Proteins in mouse liver crude membranes from low-fat-diet mice prepared by S-Trap (rows 1–489 of 3424)

Crude membrane pellets were prepared by differential centrifugation from the livers of male C57BL/6J mice fed a low-fat diet (10% of calories from fat). The membranes were solubilized in SDS and digested with suspension trapping (S-Trap). In S-Trap, acidified proteins form a particulate suspension that is held on a quartz filter, washed free of detergent and digested there. The method is a general solid-phase approach rather than a membrane-selective one.

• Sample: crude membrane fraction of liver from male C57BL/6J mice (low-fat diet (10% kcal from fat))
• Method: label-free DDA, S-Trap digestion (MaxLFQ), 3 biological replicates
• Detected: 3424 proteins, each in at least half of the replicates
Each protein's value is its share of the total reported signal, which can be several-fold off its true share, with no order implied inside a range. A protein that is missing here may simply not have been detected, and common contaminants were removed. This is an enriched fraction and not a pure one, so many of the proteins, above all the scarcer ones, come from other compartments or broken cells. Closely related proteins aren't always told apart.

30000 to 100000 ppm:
• Fabp1
• Hba

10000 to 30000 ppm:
• Actb
• Aldob
• Atp5f1b
• Cps1
• Gsta3
• Gstm1
• Gstp1
• H2bc9
• H4c1
• Hbb-b1

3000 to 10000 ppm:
• Acaa2
• Acta2
• Adh1
• Ahcy
• Akr1c6
• Alb
• Aldh1a1
• Aldh2
• Arg1
• Ass1
• Atp5f1a
• Bhmt
• Ca3
• Cat
• Cyb5a
• Dbi
• Ddt
• Eef1a1
• Eno1
• Fbp1
• Gapdh
• Glud1
• Glul
• Got2
• H2ac20
• H2az1
• H3-5
• Hmgcs2
• Ldha
• Mat1a
• Mgst1
• Prdx1
• Rdh7
• Rgn
• Rida
• Scp2
• Slc25a5
• Sod1
• Sord
• Ugt2b17
• Uox

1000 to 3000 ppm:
• Aadac
• Abcd3
• Acaa1b
• Acadl
• Acadm
• Acat1
• Aco2
• Acox1
• Acsl1
• Adk
• Akr1a1
• Aldh1l1
• Aldh3a2
• Anxa5
• Apoa1
• Asl
• Atp5f1c
• Atp5f1d
• Atp5me
• Atp5mf
• Atp5mg
• Atp5pb
• Atp5pd
• Atp5po
• Bdh1
• Ces1d
• Ces3a
• Cisd1
• Cox4i1
• Cox5a
• Cox6a1
• Cox6b1
• Cox6c
• Cyb5b
• Cyb5r3
• Cyc1
• Cycs
• Cyp2d26
• Cyp2d9
• Cyp2e1
• Cyp2f2
• Cyp4a14
• Decr1
• Dnase1
• Eci1
• Ehhadh
• Ephx1
• Ephx2
• Etfa
• Etfb
• Fah
• Fasn
• Fmo5
• Gnmt
• Gpx1
• Gstz1
• H1-2
• H1-4
• Haao
• Hadh
• Hadha
• Hadhb
• Hpd
• Hsd17b4
• Hsp90ab1
• Hspa5
• Hspa8
• Hspd1
• Hspe1
• Idh1
• Inmt
• Krt18
• Krt8
• Mdh1
• Mdh2
• Me1
• Mgst3
• Mpc2
• Mtco2
• Mup20
• Ndufa4
• Nme2
• Otc
• P4hb
• Pc
• Pcbd1
• Pdia3
• Pgam1
• Pgk1
• Pgrmc1
• Phb1
• Phb2
• Pklr
• Ppia
• Prdx4
• Prdx5
• Prdx6
• Pygl
• Rpl18
• Rplp2
• Rps16
• Rps20
• Rps25
• Rps27a
• Rpsa
• Sardh
• Sdha
• Selenbp1
• Slc25a13
• Slc25a3
• Tkfc
• Tkt
• Tmt1b
• Tpi1
• Tst
• Tuba4a
• Tubb4b
• Ugt1a1
• Uqcrc1
• Uqcrc2
• Uroc1
• Vdac1

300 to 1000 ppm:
• Aass
• Abhd14b
• Acaa1a
• Acads
• Acadvl
• Acat2
• Acly
• Aco1
• Acsf2
• Acsl5
• Acsm1
• Adh5
• Aifm1
• Ak1
• Ak2
• Ak3
• Akr1c13
• Akr7a2
• Aldh1a7
• Aldh1b1
• Aldh4a1
• Aldh6a1
• Aldh7a1
• Aldh8a1
• Aldh9a1
• Aldoa
• Amdhd1
• Anxa6
• Aox3
• Apoa4
• Apoe
• Arf3
• Atox1
• Atp1a1
• Atp5f1e
• Atp5mj
• Atp5mk
• Atp5pf
• Bcap31
• Bckdha
• Blvrb
• Bsg
• Calr
• Canx
• Cbr1
• Cbs
• Cct6a
• Cct8
• Ces1f
• Ces2e
• Cfl1
• Chdh
• Clip1
• Cltc
• Comt
• Cox5b
• Cox7a2
• Cox7c
• Cpt1a
• Cpt2
• Cs
• Csad
• Cth
• Ctsd
• Cyp27a1
• Cyp2a12
• Cyp2c50
• Cyp2d10
• Cyp3a11
• Cyp4a10
• Dbt
• Ddost
• Decr2
• Dhrs4
• Dlat
• Dld
• Dlst
• Dmgdh
• Dpp4
• Dpys
• Ebp
• Echs1
• Eef1b
• Eef1d
• Eef1g
• Eef2
• Eif4a1
• Eif5a
• Esd
• Esrp2
• Etfdh
• Fabp2
• Fau
• Fdps
• Fh
• Fmo1
• Ftcd
• Fth1
• Ftl1
• Gatd3
• Gbe1
• Gcdh
• Glo1
• Glyat
• Got1
• Gpd1
• Gpi
• Grhpr
• Gsta4
• Gstk1
• Gstm3
• Gsto1
• Gstt1
• Gulo
• H1-0
• H1-3
• Hacl1
• Hal
• Hgd
• Hibadh
• Hint1
• Hmgb1
• Hmgcl
• Hnrnpa2b1
• Hnrnpa3
• Hnrnpk
• Hoga1
• Hsd11b1
• Hsd17b10
• Hsd17b11
• Hsd17b12
• Hsd17b13
• Hsp90b1
• Hspa9
• Idh2
• Ivd
• Khk
• Kmo
• Lamp2
• Lap3
• Larp4
• Lman1
• Macroh2a1
• Maob
• Mif
• Mpc1
• Msra
• Mtarc2
• Mtatp8
• Mtch2
• Mthfd1
• Mttp
• Mup17
• Mup2
• Naa16
• Nat8f1
• Ndrg2
• Ndufa13
• Ndufa2
• Ndufa6
• Ndufa8
• Ndufa9
• Ndufb11
• Ndufb4
• Ndufc2
• Ndufs1
• Ndufs2
• Ndufs4
• Ndufv1
• Nherf1
• Nipsnap1
• Oat
• Ogdh
• Pah
• Park7
• Pbld1
• Pcca
• Pck1
• Pdha1
• Pdhb
• Pdia4
• Pdia6
• Pebp1
• Pecr
• Pfn1
• Pgm1
• Plin2
• Por
• Ppa1
• Ppib
• Prdx2
• Prdx3
• Psma1
• Psma5
• Psma6
• Psma7
• Psmb1
• Psmb4
• Ptms
• Pzp
• Q91V76, Ester hydrolase C11orf54 homolog
• Qdpr
• Qprt
• Rab1a
• Rack1
• Reep6
• Rpl10
• Rpl10a
• Rpl11
• Rpl12
• Rpl13
• Rpl13a
• Rpl14
• Rpl15
• Rpl17
• Rpl18a
• Rpl19
• Rpl21
• Rpl22
• Rpl23
• Rpl23a
• Rpl24
• Rpl26
• Rpl27
• Rpl27a
• Rpl29
• Rpl3
• Rpl31
• Rpl34
• Rpl35
• Rpl35a
• Rpl38
• Rpl39
• Rpl4
• Rpl5
• Rpl6
• Rpl7
• Rpl7a
• Rpl8
• Rplp0
• Rplp1
• Rpn1
• Rpn2
• Rps10
• Rps11
• Rps13
• Rps14
• Rps15
• Rps15a
• Rps17
• Rps18
• Rps19
• Rps2
• Rps23
• Rps26
• Rps27
• Rps27l
• Rps28
• Rps3
• Rps3a
• Rps4x
• Rps5
• Rps6
• Rps7
• Rps8
• Rps9
• Sar1b
• Scd1
• Sdhb
• Sec14l2
• Serpina1b
• Serpina3k
• Shmt1
• Shmt2
• Slc10a1
• Slc25a1
• Slc25a10
• Slc25a20
• Slc25a22
• Slc27a2
• Slc27a5
• Snd1
• Sod2
• Sptb
• Ssr1
• Stard10
• Suclg1
• Suclg2
• Sult1a1
• Taldo1
• Tf
• Tmem14c
• Tmem205
• Tpm1
• Tpp1
• Ttr
• Tuba1c
• Tubb2a
• Txn
• Ugdh
• Ugp2
• Ugt1a6
• Ugt2a3
• Ugt3a2
• Uqcr10
• Uqcrb
• Uqcrfs1
• Uqcrq
• Urah
• Vcp
• Vdac2
• Ywhae
• Ywhag
• Ywhaz

Hemoglobin chains and Fabp1 rank highest, followed by glutathione S-transferases, Cps1, histones and ATP synthase subunits. This mix of abundant hepatocyte enzymes with membrane proteins such as Mgst1, Cyb5a and Ugt2b17 is what a crude, unenriched liver membrane pellet usually gives. The hemoglobin shows that residual blood was carried into the preparation.